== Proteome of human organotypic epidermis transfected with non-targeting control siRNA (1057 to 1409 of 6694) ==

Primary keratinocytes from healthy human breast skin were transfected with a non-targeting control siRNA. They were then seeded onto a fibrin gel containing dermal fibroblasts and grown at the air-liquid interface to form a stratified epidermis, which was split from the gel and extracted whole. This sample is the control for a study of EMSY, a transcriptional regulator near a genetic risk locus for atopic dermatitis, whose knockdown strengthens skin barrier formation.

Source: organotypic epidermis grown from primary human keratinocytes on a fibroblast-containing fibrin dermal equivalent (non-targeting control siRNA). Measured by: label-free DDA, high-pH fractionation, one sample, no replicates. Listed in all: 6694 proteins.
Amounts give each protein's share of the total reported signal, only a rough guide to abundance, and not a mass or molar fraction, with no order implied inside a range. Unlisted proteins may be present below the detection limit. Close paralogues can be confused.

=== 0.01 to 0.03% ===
- AARS1 (Alanine--tRNA ligase, cytoplasmic) [P49588]
- ABCF1 (ATP-binding cassette sub-family F member 1) [Q8NE71]
- ABI1 (Abl interactor 1) [Q8IZP0]
- ACOT9 (Acyl-coenzyme A thioesterase 9, mitochondrial) [Q9Y305]
- ACTL6A (Actin-like protein 6A) [O96019]
- ADAR (Double-stranded RNA-specific adenosine deaminase) [P55265]
- ADD1 (Alpha-adducin) [P35611]
- ADK (Adenosine kinase) [P55263]
- AFDN (Afadin) [P55196]
- AHSA1 (Activator of 90 kDa heat shock protein ATPase homolog 1) [O95433]
- AIFM1 (Apoptosis-inducing factor 1, mitochondrial) [O95831]
- AIMP2 (Aminoacyl tRNA synthase complex-interacting multifunctional protein 2) [Q13155]
- ALAD (Delta-aminolevulinic acid dehydratase) [P13716]
- ALDOC (Fructose-bisphosphate aldolase C) [P09972]
- ALOX12B (Arachidonate 12-lipoxygenase, 12R-type) [O75342]
- ANK3 (Ankyrin-3) [Q12955]
- ANO10 (Anoctamin-10) [Q9NW15]
- ANXA7 (Annexin A7) [P20073]
- AP2M1 (AP-2 complex subunit mu) [Q96CW1]
- AP3M1 (AP-3 complex subunit mu-1) [Q9Y2T2]
- ARHGEF1 (Rho guanine nucleotide exchange factor 1) [Q92888]
- ARL8B (ADP-ribosylation factor-like protein 8B) [Q9NVJ2]
- ASAH1 (Acid ceramidase) [Q13510]
- ATOX1 (Copper transport protein ATOX1) [O00244]
- ATP5MG (ATP synthase F(0) complex subunit g, mitochondrial) [O75964]
- ATP5PB (ATP synthase peripheral stalk subunit b, mitochondrial) [P24539]
- ATP6V0A1 (V-type proton ATPase 116 kDa subunit a 1) [Q93050]
- ATP6V1F (V-type proton ATPase subunit F) [Q16864]
- BANF1 (Barrier-to-autointegration factor) [O75531]
- BPNT1 (3'(2'),5'-bisphosphate nucleotidase 1) [O95861]
- BTF3 (Transcription factor BTF3) [P20290]
- BTF3L4 (Transcription factor BTF3 homolog 4) [Q96K17]
- CAB39 (Calcium-binding protein 39) [Q9Y376]
- CAMK2D (Calcium/calmodulin-dependent protein kinase type II subunit delta) [Q13557]
- CAMK2G (Calcium/calmodulin-dependent protein kinase type II subunit gamma) [Q13555]
- CAPNS2 (Calpain small subunit 2) [Q96L46]
- CARMIL1 (F-actin-uncapping protein LRRC16A) [Q5VZK9]
- CD82 (CD82 antigen) [P27701]
- CEACAM6 (Cell adhesion molecule CEACAM6) [P40199]
- COPS2 (COP9 signalosome complex subunit 2) [P61201]
- COPS3 (COP9 signalosome complex subunit 3) [Q9UNS2]
- COPS4 (COP9 signalosome complex subunit 4) [Q9BT78]
- COPS5 (COP9 signalosome complex subunit 5) [Q92905]
- COX4I1 (Cytochrome c oxidase subunit 4 isoform 1, mitochondrial) [P13073]
- COX7A2 (Cytochrome c oxidase subunit 7A2, mitochondrial) [P14406]
- CPNE1 (Copine-1) [Q99829]
- CRYBG1 (Beta/gamma crystallin domain-containing protein 1) [Q9Y4K1]
- CRYZ (Quinone oxidoreductase) [Q08257]
- CSK (Tyrosine-protein kinase CSK) [P41240]
- CSNK2A2 (Casein kinase II subunit alpha') [P19784]
- CSNK2B (Casein kinase II subunit beta) [P67870]
- CST6 (Cystatin-M) [Q15828]
- CTTN (Src substrate cortactin) [Q14247]
- DDX17 (Probable ATP-dependent RNA helicase DDX17) [Q92841]
- DHCR7 (7-dehydrocholesterol reductase) [Q9UBM7]
- DHX29 (ATP-dependent RNA helicase DHX29) [Q7Z478]
- DSC1 (Desmocollin-1) [Q08554]
- DST (Dystonin) [Q03001]
- EBP (3-beta-hydroxysteroid-Delta(8),Delta(7)-isomerase) [Q15125]
- ECHDC1 (Ethylmalonyl-CoA decarboxylase) [Q9NTX5]
- EEF1A2 (Elongation factor 1-alpha 2) [Q05639]
- EIF1 (Eukaryotic translation initiation factor 1) [P41567]
- EIF2S1 (Eukaryotic translation initiation factor 2 subunit 1) [P05198]
- EIF3G (Eukaryotic translation initiation factor 3 subunit G) [O75821]
- EIF3K (Eukaryotic translation initiation factor 3 subunit K) [Q9UBQ5]
- ERLIN1 (Erlin-1) [O75477]
- ERLIN2 (Erlin-2) [O94905]
- ERMP1 (Endoplasmic reticulum metallopeptidase 1) [Q7Z2K6]
- ESYT2 (Extended synaptotagmin-2) [A0FGR8]
- EXOC2 (Exocyst complex component 2) [Q96KP1]
- EXOC4 (Exocyst complex component 4) [Q96A65]
- EXOC5 (Exocyst complex component 5) [O00471]
- EXOC7 (Exocyst complex component 7) [Q9UPT5]
- FAM114A1 (Protein NOXP20) [Q8IWE2]
- FAM3C (Protein FAM3C) [Q92520]
- FBXO2 (F-box only protein 2) [Q9UK22]
- FDPS (Farnesyl pyrophosphate synthase) [P14324]
- FERMT1 (Fermitin family homolog 1) [Q9BQL6]
- FKBP3 (Peptidyl-prolyl cis-trans isomerase FKBP3) [Q00688]
- FKBP4 (Peptidyl-prolyl cis-trans isomerase FKBP4) [Q02790]
- FLOT1 (Flotillin-1) [Q7YR41]
- Flot2 (Flotillin-2) [Q60634]
- G4V9B9
- GALE (UDP-glucose 4-epimerase) [Q14376]
- GAN (Gigaxonin) [Q9H2C0]
- GBP1 (Guanylate-binding protein 1) [P32455]
- GBP6 (Guanylate-binding protein 6) [Q6ZN66]
- GLG1 (Golgi apparatus protein 1) [Q92896]
- GPS1 (COP9 signalosome complex subunit 1) [Q13098]
- GTF2I (General transcription factor II-I) [P78347]
- HDAC2 (Histone deacetylase 2) [Q92769]
- HECTD1 (E3 ubiquitin-protein ligase HECTD1) [Q9ULT8]
- HIBADH (3-hydroxyisobutyrate dehydrogenase, mitochondrial) [P31937]
- HNRNPA0 (Heterogeneous nuclear ribonucleoprotein A0) [Q13151]
- HNRNPH2 (Heterogeneous nuclear ribonucleoprotein H2) [P55795]
- HNRNPH3 (Heterogeneous nuclear ribonucleoprotein H3) [P31942]
- HPRT1 (Hypoxanthine-guanine phosphoribosyltransferase) [A5A6I1]
- IDI1 (Isopentenyl-diphosphate Delta-isomerase 1) [Q13907]
- INPP4B (Inositol polyphosphate 4-phosphatase type II) [O15327]
- IPO4 (Importin-4) [Q8TEX9]
- IRF6 (Interferon regulatory factor 6) [O14896]
- ITGA2 (Integrin alpha-2) [P17301]
- KHSRP (Far upstream element-binding protein 2) [Q92945]
- KLK5 (Kallikrein-5) [Q9Y337]
- KPNA3 (Importin subunit alpha-4) [O00505]
- LAMC2 (Laminin subunit gamma-2) [Q13753]
- LAMTOR3 (Ragulator complex protein LAMTOR3) [Q9UHA4]
- LPCAT2 (Lysophosphatidylcholine acyltransferase 2) [Q7L5N7]
- LPP (Lipoma-preferred partner) [Q93052]
- LRRC1 (Leucine-rich repeat-containing protein 1) [Q9BTT6]
- LRRC47 (Leucine-rich repeat-containing protein 47) [Q8N1G4]
- MANF (Mesencephalic astrocyte-derived neurotrophic factor) [P55145]
- MAPK3 (Mitogen-activated protein kinase 3) [P27361]
- MAT2A (S-adenosylmethionine synthase isoform type-2) [P31153]
- MAT2B (Methionine adenosyltransferase 2 subunit beta) [Q9NZL9]
- MBOAT7 (Membrane-bound acylglycerophosphatidylinositol O-acyltransferase MBOAT7) [Q96N66]
- MICALL1 (MICAL-like protein 1) [Q8N3F8]
- MPI (Mannose-6-phosphate isomerase) [P34949]
- MROH1 (Maestro heat-like repeat-containing protein family member 1) [Q8NDA8]
- MVD (Diphosphomevalonate decarboxylase) [P53602]
- MYO5A (Unconventional myosin-Va) [Q9Y4I1]
- NAP1L1 (Nucleosome assembly protein 1-like 1) [P55209]
- NAP1L4 (Nucleosome assembly protein 1-like 4) [Q99733]
- NBAS (NBAS subunit of NRZ tethering complex) [A2RRP1]
- NDUFA5 (NADH dehydrogenase [ubiquinone] 1 alpha subcomplex subunit 5) [Q16718]
- NDUFB9 (NADH dehydrogenase [ubiquinone] 1 beta subcomplex subunit 9) [Q9Y6M9]
- NUP133 (Nuclear pore complex protein Nup133) [Q8WUM0]
- NUP93 (Nuclear pore complex protein Nup93) [Q8N1F7]
- NXN (Nucleoredoxin) [Q6DKJ4]
- OGA (Protein O-GlcNAcase) [O60502]
- OSBPL8 (Oxysterol-binding protein-related protein 8) [Q9BZF1]
- OSTF1 (Osteoclast-stimulating factor 1) [Q92882]
- P3H2 (Prolyl 3-hydroxylase 2) [Q8IVL5]
- PAK2 (Serine/threonine-protein kinase PAK 2) [Q13177]
- Pcyt1a (Choline-phosphate cytidylyltransferase A) [P49586]
- PDCD10 (Programmed cell death protein 10) [Q9BUL8]
- PDLIM4 (PDZ and LIM domain protein 4) [P50479]
- PEF1 (Peflin) [Q9UBV8]
- PGRMC2 (Membrane-associated progesterone receptor component 2) [O15173]
- PITPNB (Phosphatidylinositol transfer protein beta isoform) [P48739]
- PLA2G4D (Cytosolic phospholipase A2 delta) [Q86XP0]
- PLA2G4E (Cytosolic phospholipase A2 epsilon) [Q3MJ16]
- PLAA (Phospholipase A-2-activating protein) [Q9Y263]
- PLAT (Tissue-type plasminogen activator) [P00750]
- PMEL (Melanocyte protein PMEL) [P40967]
- PMPCA (Mitochondrial-processing peptidase subunit alpha) [Q10713]
- POLR2B (DNA-directed RNA polymerase II subunit RPB2) [P30876]
- PPP1R7 (Protein phosphatase 1 regulatory subunit 7) [Q15435]
- PPP2R5D (Serine/threonine-protein phosphatase 2A 56 kDa regulatory subunit delta isoform) [Q14738]
- PRKAA1 (5'-AMP-activated protein kinase catalytic subunit alpha-1) [Q13131]
- PRKACA (cAMP-dependent protein kinase catalytic subunit alpha) [P17612]
- PRKCSH (Glucosidase 2 subunit beta) [P14314]
- PTGES2 (Prostaglandin E synthase 2) [Q9H7Z7]
- PTPA (Serine/threonine-protein phosphatase 2A activator) [Q15257]
- PTPN11 (Tyrosine-protein phosphatase non-receptor type 11) [Q06124]
- Q53FF5 (NSFL1 cofactor p47)
- Q59E90 (Alpha-mannosidase)
- RAB18 (Ras-related protein Rab-18) [Q9NP72]
- RAB27B (Ras-related protein Rab-27B) [O00194]
- RANBP1 (Ran-specific GTPase-activating protein) [P43487]
- RASAL1 (RasGAP-activating-like protein 1) [O95294]
- RBM3 (RNA-binding protein 3) [P98179]
- RBM39 (RNA-binding protein 39) [Q14498]
- RPL18A (60S ribosomal protein L18a) [M0R1A7]
- RPL31 (60S ribosomal protein L31) [B7Z4E3]
- RPS21 (Small ribosomal subunit protein eS21) [P63220]
- RPS27 (Small ribosomal subunit protein eS27) [P42677]
- RUVBL2 (RuvB-like 2) [Q9Y230]
- SAMM50 (Sorting and assembly machinery component 50 homolog) [Q9Y512]
- SAR1B (Small COPII coat GTPase SAR1B) [Q9Y6B6]
- SCP2 (Sterol carrier protein 2) [P22307]
- SCYL2 (SCY1-like protein 2) [Q6P3W7]
- SEC22B (Vesicle-trafficking protein SEC22b) [O75396]
- SEC24A (Protein transport protein Sec24A) [O95486]
- SEC24B (Protein transport protein Sec24B) [O95487]
- SEC61A1 (Protein transport protein Sec61 subunit alpha isoform 1) [P61619]
- SEPHS1 (Selenide, water dikinase 1) [P49903]
- SEPTIN5 (Septin-5) [Q99719]
- SF3A1 (Splicing factor 3A subunit 1) [Q15459]
- SFXN3 (Sideroflexin-3) [Q9BWM7]
- SGPL1 (Sphingosine-1-phosphate lyase 1) [O95470]
- SH3BGRL3 (SH3 domain-binding glutamic acid-rich-like protein 3) [Q9H299]
- SH3BP1/BARGIN (SH3 domain-binding protein 1) [Q9Y3L3]
- SH3GLB2 (Endophilin-B2) [Q9NR46]
- SLC44A1 (Choline transporter-like protein 1) [Q8WWI5]
- SRI (Sorcin) [P30626]
- SRP14 (Signal recognition particle 14 kDa protein) [P37108]
- SRP54 (Signal recognition particle subunit SRP54) [P61011]
- SSBP1 (Single-stranded DNA-binding protein, mitochondrial) [Q04837]
- STAT6 (Signal transducer and activator of transcription 6) [P42226]
- STRAP (Serine-threonine kinase receptor-associated protein) [Q9Y3F4]
- SUCLA2 (Succinate--CoA ligase [ADP-forming] subunit beta, mitochondrial) [Q9P2R7]
- SUCLG1 (Succinate--CoA ligase [ADP/GDP-forming] subunit alpha, mitochondrial) [P53597]
- SUN2 (SUN domain-containing protein 2) [Q9UH99]
- TARDBP (TAR DNA-binding protein 43) [Q13148]
- TCN1 (Transcobalamin-1) [P20061]
- TES (Testin) [Q9UGI8]
- TINAGL1 (Tubulointerstitial nephritis antigen-like) [Q9GZM7]
- TJP1 (Tight junction protein 1) [Q07157]
- TM9SF3 (Transmembrane 9 superfamily member 3) [Q9HD45]
- TMED10 (Transmembrane emp24 domain-containing protein 10) [P49755]
- TMED9 (Transmembrane emp24 domain-containing protein 9) [Q9BVK6]
- TOM1L2 (TOM1-like protein 2) [Q6ZVM7]
- TOMM40 (Mitochondrial import receptor subunit TOM40 homolog) [O96008]
- TOP2B (DNA topoisomerase 2-beta) [Q02880]
- TRAP1 (Heat shock protein 75 kDa, mitochondrial) [Q12931]
- TST (Thiosulfate sulfurtransferase) [Q16762]
- UBA3 (NEDD8-activating enzyme E1 catalytic subunit) [Q8TBC4]
- Ube2i (SUMO-conjugating enzyme UBC9) [P63280]
- UBE2V1 (Ubiquitin-conjugating enzyme E2 variant 1) [Q13404]
- UCHL3 (Ubiquitin carboxyl-terminal hydrolase isozyme L3) [P15374]
- UFM1 (Ubiquitin-fold modifier 1) [P61960]
- UMPS (Uridine 5'-monophosphate synthase) [P11172]
- USP7 (Ubiquitin carboxyl-terminal hydrolase 7) [Q93009]
- VPS13C (Intermembrane lipid transfer protein VPS13C) [Q709C8]
- VPS16 (Vacuolar protein sorting-associated protein 16 homolog) [Q9H269]
- VPS50 (Syndetin) [Q96JG6]
- VWA5A (von Willebrand factor A domain-containing protein 5A) [O00534]
- WASHC5 (WASH complex subunit 5) [Q12768]
- WDR26 (WD repeat-containing protein 26) [Q9H7D7]
- XPOT (Exportin-T) [O43592]

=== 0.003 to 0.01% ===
- ABAT (4-aminobutyrate aminotransferase, mitochondrial) [P80404]
- ABHD5 (1-acylglycerol-3-phosphate O-acyltransferase ABHD5) [Q8WTS1]
- ALDH4A1 (Delta-1-pyrroline-5-carboxylate dehydrogenase, mitochondrial) [P30038]
- ARF5 (ADP-ribosylation factor 5) [P84085]
- ATP1B1 (Sodium/potassium-transporting ATPase subunit beta-1) [P05026]
- B2M (Beta-2-microglobulin) [P61769]
- BBOX1 (Gamma-butyrobetaine dioxygenase) [O75936]
- BICD2 (Protein bicaudal D homolog 2) [Q8TD16]
- BID (BH3-interacting domain death agonist) [P55957]
- BOLA2 (BolA-like protein 2) [Q9H3K6]
- CALB2 (Calretinin) [P22676]
- CCDC47 (PAT complex subunit CCDC47) [Q96A33]
- COPG2 (Coatomer subunit gamma-2) [Q9UBF2]
- CORO7 (Coronin-7) [P57737]
- Cul1 (Cullin-1) [Q9WTX6]
- CUL5 (Cullin-5) [Q93034]
- D7PBN3 (Epithelial splicing regulatory protein 1)
- DNAJA2 (DnaJ homolog subfamily A member 2) [O60884]
- DNAJC11 (DnaJ homolog subfamily C member 11) [Q9NVH1]
- DOP1B (Protein DOP1B) [Q9Y3R5]
- EGFR (Epidermal growth factor receptor) [P00533]
- EIF2A (Eukaryotic translation initiation factor 2A) [Q9BY44]
- EIF2S2 (Eukaryotic translation initiation factor 2 subunit 2) [P20042]
- ELAVL1 (ELAV-like protein 1) [Q15717]
- ELOVL1 (Very long chain fatty acid elongase 1) [Q9BW60]
- ETFB (Electron transfer flavoprotein subunit beta) [P38117]
- EXOC3 (Exocyst complex component 3) [O60645]
- FBLN1 (Fibulin-1) [P23142]
- FDFT1 (Squalene synthase) [P37268]
- FHL2 (Four and a half LIM domains protein 2) [Q14192]
- FIS1 (Mitochondrial fission 1 protein) [Q9Y3D6]
- FLAD1 (FAD synthase) [Q8NFF5]
- GAA (Lysosomal alpha-glucosidase) [P10253]
- GALK1 (Galactokinase) [P51570]
- GALNT3 (Polypeptide N-acetylgalactosaminyltransferase 3) [Q14435]
- GBE1 (1,4-alpha-glucan-branching enzyme) [Q04446]
- GJB6 (Gap junction beta-6 protein) [O95452]
- GNA11 (Guanine nucleotide-binding protein subunit alpha-11) [P29992]
- GNS (N-acetylglucosamine-6-sulfatase) [P15586]
- GRB7 (Growth factor receptor-bound protein 7) [Q14451]
- GRN (Progranulin) [P28799]
- GSDMC (Gasdermin-C) [Q9BYG8]
- GSR (Glutathione reductase, mitochondrial) [P00390]
- H0VU95
- H0YC42 (Tumor protein D52)
- HACD3 (Very-long-chain (3R)-3-hydroxyacyl-CoA dehydratase 3) [Q9P035]
- HEATR5B (HEAT repeat-containing protein 5B) [Q9P2D3]
- HM13 (Signal peptide peptidase) [Q8TCT9]
- HMGCL (Hydroxymethylglutaryl-CoA lyase, mitochondrial) [P35914]
- HMGCS1 (Hydroxymethylglutaryl-CoA synthase, cytoplasmic) [Q01581]
- HNRNPDL (Heterogeneous nuclear ribonucleoprotein D-like) [O14979]
- IDH3G (Isocitrate dehydrogenase [NAD] subunit gamma, mitochondrial) [P51553]
- INF2 (Inverted formin-2) [Q27J81]
- ISOC2 (Isochorismatase domain-containing protein 2) [Q96AB3]
- KLK11 (Kallikrein-11) [Q9UBX7]
- LARP1 (La-related protein 1) [Q6PKG0]
- MAN2A1 (Alpha-mannosidase 2) [Q16706]
- MAP2K2 (Dual specificity mitogen-activated protein kinase kinase 2) [P36507]
- MAP2K3 (Dual specificity mitogen-activated protein kinase kinase 3) [P46734]
- MGST3 (Glutathione S-transferase 3, mitochondrial) [O14880]
- NAE1 (NEDD8-activating enzyme E1 regulatory subunit) [Q13564]
- NAPRT (Nicotinate phosphoribosyltransferase) [Q6XQN6]
- NAXE (NAD(P)H-hydrate epimerase) [Q8NCW5]
- NLRP10 (NACHT, LRR and PYD domains-containing protein 10) [Q86W26]
- NNT (NAD(P) transhydrogenase, mitochondrial) [Q13423]
- NRBP1 (Nuclear receptor-binding protein) [Q9UHY1]
- NT5E (5'-nucleotidase) [P21589]
- NUCB1 (Nucleobindin-1) [Q02818]
- NUP62 (Nuclear pore glycoprotein p62) [P37198]
- NUP85 (Nuclear pore complex protein Nup85) [Q9BW27]
- OXSR1 (Serine/threonine-protein kinase OSR1) [O95747]
- PABPC4 (Polyadenylate-binding protein 4) [Q13310]
- PDCD11 (Protein RRP5 homolog) [Q14690]
- PDLIM7 (PDZ and LIM domain protein 7) [Q9NR12]
- PERP (p53 apoptosis effector related to PMP-22) [Q96FX8]
- PI4KA (Phosphatidylinositol 4-kinase alpha) [P42356]
- PIP4K2C (Phosphatidylinositol 5-phosphate 4-kinase type-2 gamma) [Q8TBX8]
- PLA2G4B (Cytosolic phospholipase A2 beta) [P0C869]
- PLD1 (Phospholipase D1) [Q13393]
- PLD2 (Phospholipase D2) [O14939]
- PML (Protein PML) [P29590]
- PPP3CA (Protein phosphatase 3 catalytic subunit alpha) [Q08209]
- PPP6C (Serine/threonine-protein phosphatase 6 catalytic subunit) [O00743]
- PRKCI (Protein kinase C iota type) [Q5R4K9]
- PRKRA (Interferon-inducible double-stranded RNA-dependent protein kinase activator A) [O75569]
- PSMB8 (Proteasome subunit beta type-8) [P28062]
- PSMD8 (26S proteasome non-ATPase regulatory subunit 8) [P48556]
- PTPN23 (Tyrosine-protein phosphatase non-receptor type 23) [Q9H3S7]
- PUF60 (Poly(U)-binding-splicing factor PUF60) [Q9UHX1]
- RAB21 (Ras-related protein Rab-21) [Q9UL25]
- RAB38 (Ras-related protein Rab-38) [P57729]
- RAB3GAP1 (Rab3 GTPase-activating protein catalytic subunit) [Q15042]
- RAP2B (Ras-related protein Rap-2b) [P61225]
- RBP1 (Retinol-binding protein 1) [P09455]
- RCC2 (Protein RCC2) [Q9P258]
- RPL13A (Large ribosomal subunit protein uL13) [P40429]
- RPS28 (Small ribosomal subunit protein eS28) [P62857]
- SAE1 (SUMO-activating enzyme subunit 1) [Q9UBE0]
- SCRN1 (Secernin-1) [Q12765]
- SEPTIN10 (Septin-10) [Q9P0V9]
- SERPINB9 (Serpin B9) [P50453]
- SFXN1 (Sideroflexin-1) [Q9H9B4]
- SH3BGRL2 (SH3 domain-binding glutamic acid-rich-like protein 2) [Q9UJC5]
- SH3KBP1 (SH3 domain-containing kinase-binding protein 1) [Q96B97]
- SKIC8 (Superkiller complex protein 8) [Q9GZS3]
- SKP1 (S-phase kinase-associated protein 1) [P63208]
- SLC11A2 (Natural resistance-associated macrophage protein 2) [P49281]
- SLC37A2 (Glucose-6-phosphate exchanger SLC37A2) [Q8TED4]
- SNRPN (Small nuclear ribonucleoprotein-associated protein) [Q66K91]
- SPAG9 (C-Jun-amino-terminal kinase-interacting protein 4) [O60271]
- SPTLC1 (Serine palmitoyltransferase 1) [O15269]
- SRRM2 (Serine/arginine repetitive matrix protein 2) [Q9UQ35]
- SRSF7 (Serine/arginine-rich splicing factor 7) [A0A0B4J1Z1]
- STAU1 (Double-stranded RNA-binding protein Staufen homolog 1) [O95793]
- Stt3a (Dolichyl-diphosphooligosaccharide--protein glycosyltransferase subunit STT3A) [P46978]
- STT3B (Dolichyl-diphosphooligosaccharide--protein glycosyltransferase subunit STT3B) [Q8TCJ2]
- SUCLG2 (Succinate--CoA ligase [GDP-forming] subunit beta, mitochondrial) [Q96I99]
- SURF4 (Surfeit locus protein 4) [O15260]
- TANC2 (Protein TANC2) [Q9HCD6]
- TMTC3 (Protein O-mannosyl-transferase TMTC3) [Q6ZXV5]
- TNPO3 (Transportin-3) [Q9Y5L0]
- TOMM22 (Mitochondrial import receptor subunit TOM22 homolog) [Q9NS69]
- TPT1 (Translationally-controlled tumor protein) [A5A6K2]
- TRMT10C (tRNA methyltransferase 10 homolog C) [Q7L0Y3]
- TSTD1 (Thiosulfate:glutathione sulfurtransferase) [Q8NFU3]
- TXNRD1 (Thioredoxin reductase 1, cytoplasmic) [Q16881]
- UBA2 (SUMO-activating enzyme subunit 2) [Q9UBT2]
- UBE2K (Ubiquitin-conjugating enzyme E2 K) [P61086]
- UBE3C (Ubiquitin-protein ligase E3C) [Q15386]
- VAC14 (Protein VAC14 homolog) [Q08AM6]
- WDR77 (Methylosome protein WDR77) [Q9BQA1]
- ZYX (Zyxin) [Q15942]